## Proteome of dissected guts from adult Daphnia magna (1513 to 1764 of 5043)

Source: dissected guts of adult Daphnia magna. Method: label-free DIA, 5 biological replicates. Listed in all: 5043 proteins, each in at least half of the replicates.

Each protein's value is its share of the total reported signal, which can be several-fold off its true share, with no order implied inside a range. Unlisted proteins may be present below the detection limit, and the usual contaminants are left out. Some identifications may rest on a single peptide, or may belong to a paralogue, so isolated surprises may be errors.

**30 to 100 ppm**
symbol	protein id	protein name
APZ42_001039	A0A164J7L7	Uncharacterized protein
APZ42_001425	A0A0P5L3W8	Signal transducer and activator of transcription
APZ42_001548	A0A164IWM1	V-type proton ATPase subunit a
APZ42_001772	A0A164IRD7	Putative Phosphatase 1 regulatory subunit 7 protein
APZ42_002290	A0A164IDD2	4-coumarate--CoA ligase 3
APZ42_003572	A0A164HGH8	Sulfiredoxin
APZ42_003915	A0A162F1A6	Uncharacterized protein
APZ42_004016	A0A164HAW7	Aldehyde dehydrogenase family 7 member A1
APZ42_004025	A0A164HAP5	CCHC-type domain-containing protein
APZ42_007148	A0A164FGN0	Uncharacterized protein
APZ42_007356	A0A164FC86	Uncharacterized protein
APZ42_007412	A0A164FB39	TGc domain-containing protein
APZ42_008613	A0A164EJ25	Uncharacterized protein
APZ42_011041	A0A162T4X2	Nedd8-conjugating enzyme Ubc12
APZ42_011062	A0A162T5T0	Poly-binding protein 3
APZ42_011187	A0A162CIV8	VOC domain-containing protein
APZ42_011259	A0A162SIU9	39S ribosomal protein L12
APZ42_011274	A0A0P4YME7	Quinone oxidoreductase PIG3
APZ42_011298	A0A0N8E077	Ubiquitin carboxyl-terminal hydrolase
APZ42_011300	A0A0P6BYV3	Transmembrane 9 superfamily member
APZ42_011459	A0A0P6DDW7	Mitochondrial thioredoxin
APZ42_011545	A0A162SSN7	Protein transport Sec16A-like protein
APZ42_011576	A0A162STT1	Talin-2
APZ42_011795	A0A162T0I9	Ornithine--oxo-acid aminotransferase
APZ42_011797	A0A162T140	Putative DAZ-associated protein 1
APZ42_012130	A0A162S471	Importin-5
APZ42_012131	A0A0P5LAC7	Glutamine amidotransferase
APZ42_012142	A0A162S495	Proteasome activator complex subunit
APZ42_012152	A0A162S5M2	UPF0160 protein MYG1, mitochondrial
APZ42_012231	A0A162S8S0	Aldehyde dehydrogenase family 8 member A1
APZ42_012329	A0A0P5XA58	Uncharacterized protein
APZ42_012419	A0A162RU48	TLD domain-containing protein 1
APZ42_012656	A0A0N8D2Z8	Ectonucleoside triphosphate diphosphohydrolase
APZ42_012745	A0A162RIN2	Histone H3 type-like protein
APZ42_012791	A0A162REH5	WW domain-binding protein 2
APZ42_012796	A0A0P5VHB4	Phosphatidylinositol 4-kinase type 2
APZ42_012842	A0A162REW4	CCHC-type domain-containing protein
APZ42_013128	A0A162R1H7	Complex I-B14.5a
APZ42_013175	A0A0P5ZJD0	Enhancer of mRNA-decapping protein
APZ42_013208	A0A0P5W3Q2	Peroxiredoxin-6
APZ42_013310	A0A0P5YK14	Stromal membrane-associated 1 protein
APZ42_013316	A0A162QWY1	Fatty-acid amide hydrolase 2
APZ42_013317	A0A0P5KWH8	FAS1 domain-containing protein
APZ42_013491	A0A162QTV3	Aminopeptidase N
APZ42_013590	A0A162QN28	Maleylacetoacetate isomerase
APZ42_013618	A0A0P6HVK9	Brefeldin A-inhibited guanine nucleotide-exchange protein
APZ42_013951	A0A0P5KSQ2	Uncharacterized protein
APZ42_013958	A0A162QBM1	AIG1-type G domain-containing protein
APZ42_013992	A0A162QBN2	Uncharacterized protein
APZ42_014018	A0A0P6GD88	General transcription factor IIF subunit
APZ42_014062	A0A162Q9Q7	Uncharacterized protein
APZ42_014156	A0A162Q0F2	Microtubule-associated protein futsch
APZ42_014226	A0A162Q6J8	Cysteine and histidine-rich domain-containing protein 1
APZ42_014428	A0A162PWM0	BPTI/Kunitz inhibitor domain-containing protein
APZ42_014451	A0A162PVS9	Glutathione S-transferase
APZ42_014592	A0A162PRB3	Telomere length regulation protein TEL2 homolog
APZ42_014681	A0A162PP17	Metallophos domain-containing protein
APZ42_014844	A0A162NXZ0	Beta-hexosaminidase
APZ42_014871	A0A0P5VFM0	Mitochondrial 2-oxoglutarate/malate carrier protein
APZ42_014885	A0A0P6A1S4	Acetyl-CoA deacylase
APZ42_014894	A0A162NZN1	Uncharacterized protein
APZ42_014920	A0A0P5ZU91	Uncharacterized protein
APZ42_014983	A0A162P386	Putative MACRO domain-containing protein 2
APZ42_015074	A0A162P6X1	Microtubule-actin cross-linking factor 1
APZ42_015076	A0A0P4X2J3	C3 and PZP alpha-2-macroglobulin domain-containing protein
APZ42_015143	A0A0P5U6A2	Palmitoyl-protein hydrolase 1
APZ42_015302	A0A162PCY6	RNA-binding EWS-like protein
APZ42_015306	A0A0P4XSY2	Ribosome maturation protein SBDS
APZ42_015453	A0A162PII5	CUB domain-containing protein
APZ42_015545	A0A0P6E5K6	Dynamin-1-like protein
APZ42_015751	A0A162NA95	Exonuclease domain-containing protein
APZ42_015849	A0A162ND30	Microsomal glutathione S-transferase 3 isoform c
APZ42_015889	A0A162NET7	Dehydrogenase/reductase SDR family member 7
APZ42_015930	A0A0P5ZK71	Uncharacterized protein
APZ42_015979	A0A162NIM7	Ribose-phosphate diphosphokinase
APZ42_015980	A0A0P5R8V3	Pre-mRNA-processing-splicing factor
APZ42_016042	A0A0P5XD37	Protein hook
APZ42_016045	A0A162NKJ0	Uncharacterized protein
APZ42_016084	A0A0N8DXA7	Minor histocompatibility antigen H13
APZ42_016086	A0A0P5Z7N7	Uncharacterized protein
APZ42_016099	A0A162NMK5	AP complex subunit sigma
APZ42_016346	A0A165ADA7	Cadherin-23
APZ42_016396	A0A165AET6	3-hydroxyisobutyrate dehydrogenase
APZ42_016482	A0A0P5DYW7	Golgi apparatus protein
APZ42_016554	A0A165AHJ5	Metalloendopeptidase
APZ42_016586	A0A165AI84	Cdk1/cdc2-like protein
APZ42_016755	A0A165A5B7	SUMO-activating enzyme subunit
APZ42_016799	A0A165A658	Mitochondrial Rho GTPase
APZ42_016927	A0A165A908	Apolipoprotein D
APZ42_016952	A0A165A9N0	Methylosome subunit pICln
APZ42_017604	A0A164ZZ03	Sequestosome-1
APZ42_017611	A0A0P5T845	Lamina-associated polypeptide
APZ42_017820	A0A164ZJG0	U6 snRNA-associated Sm protein LSm6
APZ42_018032	A0A164ZHY2	60S ribosomal L3-like protein
APZ42_018040	A0A164ZI70	Serine/threonine-protein phosphatase
APZ42_018049	A0A164ZIE2	Putative Wiskott-Aldrich Syndrome protein
APZ42_018143	A0A164ZBB1	Beta-lactamase 2-like protein
APZ42_018191	A0A0P5FZL4	Cyclin-dependent kinase
APZ42_018343	A0A164Z5N1	Putative Heterogeneous nuclear ribonucleoprotein H
APZ42_018402	A0A0P5ZN09	Lysophospholipid acyltransferase
APZ42_018525	A0A164Z1N4	Acylamino-acid-releasing enzyme
APZ42_018617	A0A164YPW0	Acyl-CoA synthetase family member
APZ42_018665	A0A0P5PLK5	Bicoid stability factor
APZ42_018777	A0A0N8DE14	Glutamine gamma-glutamyltransferase K
APZ42_018845	A0A0P6DPA1	Protein TGIF2-C20ORF24
APZ42_018955	A0A162CH04	Pseudouridine-5'-phosphatase
APZ42_018957	A0A0P5CYP5	F-box/WD repeat-containing TBL1XR1-like protein
APZ42_019000	A0A162CG32	Wiskott-Aldrich syndrome protein family member
APZ42_019015	A0A0P6BP21	U3 small nucleolar RNA-associated protein
APZ42_019122	A0A162CP98	Putative Nucleolysin TIAR
APZ42_019229	A0A164YFF6	Methylcrotonoyl-CoA carboxylase subunit alpha, mitochondrial
APZ42_019444	A0A0P5ZV35	RNA helicase
APZ42_019580	A0A0P5N527	Elongin-C
APZ42_019647	A0A0P5JJE4	Syntaxin
APZ42_019775	A0A0P6G4V7	RFS2 protein
APZ42_019777	A0A0P4YEH3	Isochorismatase domain-containing protein 2, mitochondrial
APZ42_019848	A0A162CMD6	Protein translation factor SUI1
APZ42_019860	A0A164XS69	Toll-interacting protein
APZ42_019962	A0A164XVJ8	4-coumarate--CoA ligase 3
APZ42_019994	A0A162CMR1	Glutathione transferase
APZ42_020026	A0A0P5DB69	Engulfment and cell motility
APZ42_020223	A0A164Y401	Mitochondrial fission 1 protein
APZ42_020450	A0A0P5Z4N6	NADH dehydrogenase [ubiquinone] 1 beta subcomplex subunit 7
APZ42_020563	A0A0P5X7K4	c-Myc-binding protein
APZ42_020653	A0A0P5NCL5	Ribosome biogenesis regulatory protein
APZ42_020720	A0A162CCB5	Putative Alpha-mannosidase
APZ42_020879	A0A0P5TWL8	Splicing factor 3B subunit
APZ42_020973	A0A164X2S6	Putative RNA-binding motif, single-stranded-interacting protein 3
APZ42_020981	A0A0P4ZGY7	Disks large 1 tumor suppressor protein
APZ42_020983	A0A164WVQ8	Malate synthase
APZ42_020997	A0A164WVP9	Glyco_hydro_65m domain-containing protein
APZ42_021037	A0A0P5NBW1	Malate dehydrogenase
APZ42_021169	A0A0P5VGK3	Eukaryotic peptide chain release factor GTP-binding subunit ERF3A
APZ42_021442	A0A164WQ44	RNA helicase
APZ42_021624	A0A164WID2	Serine/threonine-protein phosphatase
APZ42_021643	A0A0P5Y8Q8	Splicing factor 3A subunit
APZ42_021662	A0A0P5YCZ9	Putative Secreted protein
APZ42_021751	A0A162C9Y0	Membrane glycoprotein lig-1
APZ42_022100	A0A0P5T053	Ankyrin repeat protein
APZ42_022228	A0A164W5F2	Vesicle-fusing ATPase
APZ42_022275	A0A0P5UMS0	Dynein heavy chain, cytoplasmic
APZ42_022451	A0A164VIW5	Sodium/potassium-transporting ATPase subunit alpha
APZ42_022643	A0A164VPL0	BTB domain-containing protein
APZ42_022686	A0A164VQ54	Dynamin GTPase
APZ42_022855	A0A164VWK0	Early endosome antigen 1-like protein
APZ42_022907	A0A162C8G0	RuvB-like helicase
APZ42_022978	A0A164VCE6	Calcium-activated chloride channel regulator 2
APZ42_023127	A0A164V740	Mitogen-activated protein kinase
APZ42_023674	A0A0N8BSC3	Cysteine desulfurase, mitochondrial
APZ42_023793	A0A0N8D3A9	NFX1-type zinc finger-containing protein
APZ42_023821	A0A162DFR4	Ubiquitin carboxyl-terminal hydrolase
APZ42_023834	A0A0N8AGT5	Nuclear pore complex protein Nup50
APZ42_023901	A0A0P5DP87	Glycerol-3-phosphate acyltransferase
APZ42_023953	A0A0P5VMU2	Translocation protein SEC63
APZ42_024200	A0A0P5XPY7	Ras protein 2
APZ42_024201	A0A0P5LLS2	AP-1 complex subunit gamma
APZ42_024217	A0A164UKK6	Protein kinase domain-containing protein
APZ42_024254	A0A164UMB7	Oligopeptidase A
APZ42_024311	A0A162DGL2	C1q domain-containing protein
APZ42_024509	A0A164TXF5	Transmembrane 9 superfamily member
APZ42_024906	A0A164TPL6	Maltase A6
APZ42_025428	A0A164T201	SAM_Exu domain-containing protein
APZ42_025429	A0A164T299	Lysophosphatidic acid phosphatase type 6
APZ42_025439	A0A164T1I4	Putative TBC1 domain family member
APZ42_025445	A0A164T1H5	SECA_MOTOR_DEAD domain-containing protein
APZ42_025536	A0A162DCY2	TEP1 protein
APZ42_025598	A0A164SWQ5	AAA family protein Bor
APZ42_025795	A0A164SR50	Protein prune
APZ42_026103	A0A0P5FMS9	Septin
APZ42_026256	A0A0P5SHQ9	Caspase-1
APZ42_026402	A0A0P5Z3U3	Ketimine reductase mu-crystallin
APZ42_026413	A0A164S6X0	RNA polymerase II transcriptional coactivator
APZ42_026439	A0A164S7Z8	Muscle M-line assembly protein unc-89
APZ42_026621	A0A0N8CR00	Apoptosis inhibitor
APZ42_026625	A0A164S232	Cyclin-Y
APZ42_026927	A0A164RTQ4	2,3-bisphosphoglycerate 3-phosphatase
APZ42_027042	A0A0P4ZA98	Dna repair and recombination protein rad54
APZ42_027137	A0A0P6FT56	Beta-arrestin-1
APZ42_027337	A0A164RH87	Heterogeneous nuclear ribonucleoprotein K
APZ42_027629	A0A0P6FVR6	Golgi reassembly-stacking protein
APZ42_027634	A0A0P5NC91	OMPdecase
APZ42_028070	A0A0P5D6U6	Carnitine O-palmitoyltransferase
APZ42_028083	A0A164QTK6	Cytochrome P450 4d8
APZ42_028262	A0A164QM97	AP-1 complex subunit mu-1
APZ42_028325	A0A164QPZ0	Alpha-endosulfine
APZ42_028343	A0A164QRG7	Collagen alpha-2 chain
APZ42_028383	A0A0P5C3N2	Small nuclear ribonucleoprotein-associated protein
APZ42_028509	A0A164QG22	Sodium/calcium exchanger
APZ42_028570	A0A0P5YC79	Vesicle-fusing ATPase
APZ42_028624	A0A164Q7Z0	Serine/threonine-protein phosphatase
APZ42_028881	A0A0P6ESS0	Dynactin subunit
APZ42_028966	A0A0P5KB92	UBX domain-containing protein
APZ42_029236	A0A164PRU7	Putative Ribosomal L1 domain-containing protein
APZ42_029287	A0A0N8D632	Nhl ring finger b-box coiled coil domain containing family member nhl-3
APZ42_029329	A0A162D572	Putative Huntingtin interacting protein 1
APZ42_029466	A0A164PKQ1	Enolase-phosphatase E1
APZ42_029505	A0A164PN55	Inorganic phosphate cotransporter
APZ42_029607	A0A164PQK2	Putative Retinol dehydrogenase 12
APZ42_029780	A0A164PAW2	NAD(P)(+)--arginine ADP-ribosyltransferase
APZ42_030114	A0A164P1P3	Ena/VASP-like protein
APZ42_030297	A0A164NXW6	Carboxylic ester hydrolase
APZ42_030427	A0A164NS60	Uncharacterized protein
APZ42_030652	A0A164NQU4	Purine-rich binding protein-alpha
APZ42_030705	A0A164NIK1	Calcium/calmodulin-dependent protein kinase
APZ42_030706	A0A0P5AYU5	C05D11.1-like protein
APZ42_030805	A0A164NCA0	Methyltransf_21 domain-containing protein
APZ42_030888	A0A164NFJ8	Fibronectin type-III domain-containing protein
APZ42_030896	A0A164NFL0	Fibronectin type-III domain-containing protein
APZ42_030901	A0A164NFN2	Uncharacterized protein
APZ42_030908	A0A164NFP7	Fibronectin type-III domain-containing protein
APZ42_030932	A0A164NG88	Lactase-phlorizin hydrolase
APZ42_031174	A0A164N2P5	CDGSH iron-sulfur domain-containing protein 3, mitochondrial
APZ42_031295	A0A164MYH3	Chromobox protein
APZ42_031645	A0A162DB08	Polypeptide N-acetylgalactosaminyltransferase 9
APZ42_031762	A0A164MMU2	E3 SUMO-protein ligase RanBP2
APZ42_031872	A0A164MDA0	RuvB-like helicase
APZ42_032177	A0A0P5WG04	Alpha-galactosidase
APZ42_032299	A0A164M3T1	Beta-galactosidase
APZ42_032372	A0A0P6AEX2	Receptor protein-tyrosine kinase
APZ42_032460	A0A0N8AI66	Golgi phosphoprotein 3
APZ42_032523	A0A164LMP4	Epimerase domain-containing protein
APZ42_032826	A0A164LWZ8	Pancreatic lipase-related protein 2
APZ42_032857	A0A162D995	DNA damage-binding protein 1
APZ42_033015	A0A164LGR9	Vacuolar protein sorting-associated protein 51 homolog
APZ42_033121	A0A0P5ZGI6	Chorion peroxidase
APZ42_033335	A0A164L6Q6	Serine/threonine-protein kinase 16
APZ42_033507	A0A164L2D0	Charged multivesicular body protein 1a
APZ42_033667	A0A0P5L160	Eukaryotic translation initiation factor 4E type
APZ42_033675	A0A164KSM3	Diphosphoinositol polyphosphate phosphohydrolase 1
APZ42_033989	A0A164KJD2	Uncharacterized protein
APZ42_034085	A0A0P5X708	CAAX prenyl protease
APZ42_034168	A0A0P5E8L1	Mitochondrial import receptor subunit TOM20
APZ42_034247	A0A0P5N277	Protein DEK
APZ42_034301	A0A164K8P2	Glutaminyl-peptide cyclotransferase
EOG090X00RJ	A0A4Y7MC62	116 kDa U5 small nuclear ribonucleoprotein component
EOG090X02G1	A0A162D7A7	Mannosyl-oligosaccharide glucosidase
EOG090X03S1	A0A4Y7MGA2	Protein-serine/threonine phosphatase
EOG090X05QT	A0A0P5S6S0	Eukaryotic translation initiation factor 5
EOG090X0770	A0A0P5V0X5	Pre-mRNA-splicing factor RBM22
EOG090X080R	A0A4Y7MKS5	Deoxyribonuclease TATDN1
EOG090X08IP	A0A4Y7MJY1	Methylthioribose-1-phosphate isomerase
EOG090X08QZ	A0A0P5RW25	ATPase ASNA1 homolog
EOG090X093U	A0A4Y7MGV5	EOG090X093U
EOG090X0AE1	A0A0P6DYA1	Ubiquitinyl hydrolase 1
EOG090X0BWK	A0A4Y7MR06	CDP-diacylglycerol--inositol 3-phosphatidyltransferase
EOG090X0F6V	A0A164PH56	EOG090X0F6V
EOG090X0HU3	A0A0P5VLG3	18 kDa Sin3-associated polypeptide
EOG090X0I05	A0A4Y7MMY8	Mitochondrial import inner membrane translocase subunit Tim21
EOG090X0KYU	A0A0P5NL17	U6 snRNA-associated Sm-like protein LSm7
EOG090X0NBY	A0A4Y7MIC1	NADH dehydrogenase [ubiquinone] iron-sulfur protein 6, mitochondrial
Ldh	C0L8R0	L-lactate dehydrogenase
LSM4	A0A0P5Z2A4	U6 snRNA-associated Sm-like protein LSm4